Oryza sativa COX5C (Cytochrome c oxidase subunit 5C) [Q9SXX7]

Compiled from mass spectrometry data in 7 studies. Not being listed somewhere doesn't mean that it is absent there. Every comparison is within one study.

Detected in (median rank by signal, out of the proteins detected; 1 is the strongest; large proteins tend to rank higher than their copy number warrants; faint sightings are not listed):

- leaf [rank 2100 of 6200 (5 studies, 350 to 4400)]
- seedling [rank 2200 of 4200 (1 study)]
- shoot (Oryza sativa with Rhizoctonia solani) [rank 2700 of 4300 (1 study)]
- shoot [rank 3000 of 4300 (1 study)]

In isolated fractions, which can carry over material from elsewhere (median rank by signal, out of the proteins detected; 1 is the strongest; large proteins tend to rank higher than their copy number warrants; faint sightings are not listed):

- shoot, extracellular vesicles (Oryza sativa with Rhizoctonia solani) [rank 820 of 3300 (1 study)]

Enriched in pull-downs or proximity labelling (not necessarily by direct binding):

- pull-down from GPX1-overexpressing line vs wild type [pull-downs from native extracts of 2-week-old rice seedlings]: 5.7x (n=3)